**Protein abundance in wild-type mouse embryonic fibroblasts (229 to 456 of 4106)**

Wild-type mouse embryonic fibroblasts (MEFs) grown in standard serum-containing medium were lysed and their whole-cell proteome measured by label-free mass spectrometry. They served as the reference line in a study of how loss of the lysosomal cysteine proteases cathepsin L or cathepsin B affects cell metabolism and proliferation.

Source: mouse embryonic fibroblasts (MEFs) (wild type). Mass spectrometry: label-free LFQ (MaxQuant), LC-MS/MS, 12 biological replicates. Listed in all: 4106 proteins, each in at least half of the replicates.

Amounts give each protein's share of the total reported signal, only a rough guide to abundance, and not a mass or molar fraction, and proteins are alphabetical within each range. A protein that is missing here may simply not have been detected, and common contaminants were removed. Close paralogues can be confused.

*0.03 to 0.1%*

| gene | accession |
| --- | --- |
| Acat1 | Q8QZT1 |
| Acly | Q91V92 |
| Acot9 | Q9R0X4 |
| Actr2 | P61161 |
| Actr3 | Q99JY9 |
| Adk | P55264 |
| Ahcy | P50247 |
| Akr1a1 | Q9JII6 |
| Aldh18a1 | Q9Z110 |
| Aldh2 | P47738 |
| Anp32a | O35381 |
| Anxa8 | O35640 |
| Ap2b1 | Q9DBG3 |
| Arcn1 | Q5XJY5 |
| Arf1 | P84078 |
| Arhgdib | Q61599 |
| Arpc1b | Q9WV32 |
| Ass1 | P16460 |
| Atic | Q9CWJ9 |
| Atp5pd | Q9DCX2 |
| Atp5po | Q9DB20 |
| Atp6v1a | P50516 |
| Capn2 | O08529 |
| Cct4 | P80315 |
| Cct7 | P80313 |
| Cdc42 | P60766 |
| Clic4 | Q9QYB1 |
| Cnn1 | Q08091 |
| Cnn3 | Q9DAW9 |
| Copa | Q8CIE6 |
| Copb1 | Q9JIF7 |
| Copb2 | O55029 |
| Copg1 | Q9QZE5 |
| Coro1b | Q9WUM3 |
| Coro1c | Q9WUM4 |
| Cse1l | Q9ERK4 |
| Csrp1 | P97315 |
| Ctps1 | P70698 |
| Ctsa | P16675 |
| Cycs | P62897 |
| Ddb1 | Q3U1J4 |
| Ddx1 | Q91VR5 |
| Ddx39a | Q8VDW0 |
| Eef1b | O70251 |
| Ehd1 | Q9WVK4 |
| Eif2s1 | Q6ZWX6 |
| Eif2s3x | Q9Z0N1 |
| Eif3a | P23116 |
| Eif3b | Q8JZQ9 |
| Eif4g1 | Q6NZJ6 |
| Eif4h | Q9WUK2 |
| Elavl1 | P70372 |
| Ephx1 | Q9D379 |
| Erp44 | Q9D1Q6 |
| Esd | Q9R0P3 |
| Fdps | Q920E5 |
| Fkbp10 | Q61576 |
| Fkbp1a | P26883 |
| Ftl1 | P29391 |
| Fus | P56959 |
| G3bp1 | P97855 |
| Gaa | P70699 |
| Gars1 | Q9CZD3 |
| Gnai2 | P08752 |
| Gpi | P06745 |
| Gspt1 | Q8R050 |
| H1-0 | P10922 |
| H1-4 | P43274 |
| H1-5 | P43276 |
| H2az1/H2az2 | P0C0S6 |
| Hadha | Q8BMS1 |
| Hdlbp | Q8VDJ3 |
| Hint1 | P70349 |
| Hk1 | P17710 |
| Hmgb2 | P30681 |
| Hnrnpa0 | Q9CX86 |
| Hnrnpab | Q99020 |
| Hnrnpc | Q9Z204 |
| Hnrnpf | Q9Z2X1 |
| Hnrnpul2 | Q00PI9 |
| Hspa1b | P17879 |
| Hspg2 | Q05793 |
| Hsph1 | Q61699 |
| Hyou1 | Q9JKR6 |
| Iars1 | Q8BU30 |
| Idh1 | O88844 |
| Idh3a | Q9D6R2 |
| Immt | Q8CAQ8 |
| Impdh2 | P24547 |
| Ipo5 | Q8BKC5 |
| Itgb1 | P09055 |
| Kars1 | Q99MN1 |
| Khsrp | Q3U0V1 |
| Lap3 | Q9CPY7 |
| Lars1 | Q8BMJ2 |
| Lasp1 | Q61792 |
| Lima1 | Q9ERG0 |
| Lmnb1 | P14733 |
| Lpp | Q8BFW7 |
| Lrrc59 | Q922Q8 |
| Mapre1 | Q61166 |
| Marcks | P26645 |
| Matr3 | Q8K310 |
| Mcm2 | P97310 |
| Mcm3 | P25206 |
| Mcm4 | P49717 |
| Mcm5 | P49718 |
| Mcm6 | P97311 |
| Mcm7 | Q61881 |
| Mdh1 | P14152 |
| Mif | P34884 |
| Mtap | Q9CQ65 |
| Mthfd1 | Q922D8 |
| Mybbp1a | Q7TPV4 |
| Myo1c | Q9WTI7 |
| Naca | P70670 |
| Nap1l1 | P28656 |
| Nars1 | Q8BP47 |
| Ndufs1 | Q91VD9 |
| Niban2 | Q8R1F1 |
| Oat | P29758 |
| P4ha1 | Q60715 |
| Paics | Q9DCL9 |
| Palld | Q9ET54 |
| Park7 | Q99LX0 |
| Pck2 | Q8BH04 |
| Pdcd6ip | Q9WU78 |
| Pdhb | Q9D051 |
| Pdlim5 | Q8CI51 |
| Pgd | Q9DCD0 |
| Phb1 | P67778 |
| Plin3 | Q9DBG5 |
| Pnp | P23492 |
| Ppp1ca | P62137 |
| Prep | Q9QUR6 |
| Prkcsh | O08795 |
| Psap | Q61207 |
| Psat1 | Q99K85 |
| Psma1 | Q9R1P4 |
| Psma3 | O70435 |
| Psma5 | Q9Z2U1 |
| Psma6 | Q9QUM9 |
| Psmc3 | O88685 |
| Psmc4 | P54775 |
| Psmc5 | P62196 |
| Psmc6 | P62334 |
| Psmd1 | Q3TXS7 |
| Psmd2 | Q8VDM4 |
| Ptges3 | Q9R0Q7 |
| Ptma | P26350 |
| Rab7a | P51150 |
| Rac1/Rac3 | P63001 |
| Ranbp1 | P34022 |
| Rars1 | Q9D0I9 |
| Rbbp4 | Q60972 |
| Rbmxl1 | Q91VM5 |
| Rhoa | Q9QUI0 |
| Rpl10a | P53026 |
| Rpl11 | Q9CXW4 |
| Rpl12 | P35979 |
| Rpl13a | P19253 |
| Rpl15 | Q9CZM2 |
| Rpl17 | Q9CPR4 |
| Rpl18 | P35980 |
| Rpl19 | P84099 |
| Rpl21 | O09167 |
| Rpl23 | P62830 |
| Rpl23a | P62751 |
| Rpl24 | Q8BP67 |
| Rpl26 | P61255 |
| Rpl27 | P61358 |
| Rpl27a | P14115 |
| Rpl28 | P41105 |
| Rpl30 | P62889 |
| Rpl31 | P62900 |
| Rpl32 | P62911 |
| Rpl9 | P51410 |
| Rpn1 | Q91YQ5 |
| Rpn2 | Q9DBG6 |
| Rps11 | P62281 |
| Rps13 | P62301 |
| Rps15a | P62245 |
| Rps16 | P14131 |
| Rps17 | P63276 |
| Rps19 | Q9CZX8 |
| Rps20 | P60867 |
| Rps21 | Q9CQR2 |
| Rps25 | P62852 |
| Rps27l | Q6ZWY3 |
| Rps5 | P97461 |
| Rps6 | P62754 |
| Rps9 | Q6ZWN5 |
| Rtcb | Q99LF4 |
| S100a11 | P50543 |
| S100a4 | P07091 |
| Sars1 | P26638 |
| Sdha | Q8K2B3 |
| Sec31a | Q3UPL0 |
| Serbp1 | Q9CY58 |
| Set | Q9EQU5 |
| Slc25a5 | P51881 |
| Snd1 | Q78PY7 |
| Snx3 | O70492 |
| Srsf1 | Q6PDM2 |
| Srsf3 | P84104 |
| Ssb | P32067 |
| St13 | Q99L47 |
| Syncrip | Q7TMK9 |
| Tardbp | Q921F2 |
| Tln2 | Q71LX4 |
| Tpm2 | A2AIM4 |
| Tpr | F6ZDS4 |
| Trim28 | Q62318 |
| Tuba1a/Tuba3a | P68369 |
| Tubb2a | Q7TMM9 |
| Tufm | Q8BFR5 |
| Txnl1 | Q8CDN6 |
| Ube2l3 | P68037 |
| Ube2n | P61089 |
| Uggt1 | Q6P5E4 |
| Uqcrc1 | Q9CZ13 |
| Usp5 | P56399 |
| Vars1 | Q9Z1Q9 |
| Vdac3 | Q60931 |
| Vps35 | Q9EQH3 |
| Yars1 | Q91WQ3 |
| Ybx1 | P62960 |
| Zyx | Q62523 |